# PE 31:0

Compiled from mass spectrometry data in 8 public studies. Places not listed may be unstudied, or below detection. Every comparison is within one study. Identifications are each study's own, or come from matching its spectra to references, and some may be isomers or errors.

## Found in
  Huh-7 Lok cells (Homo sapiens); 2 studies
  whole body (Haemonchus contortus); 1 study
  Huh7 cells (Homo sapiens); 1 study
  feces (Mus musculus); 1 study
  macrophages (Mus musculus); 1 study
  cecum (Mus musculus with Bacteroides thetaiotaomicron); 1 study
  distal colon (Rattus norvegicus); 1 study
  colon (Rattus norvegicus); 1 study
  intestinal neoplasm (Rattus norvegicus); 1 study

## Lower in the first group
  spt deletion vs wild type [Bacteroides thetaiotaomicron VPI-5482 cultures grown in minimal medium with lactose]: 2.6x (n=3)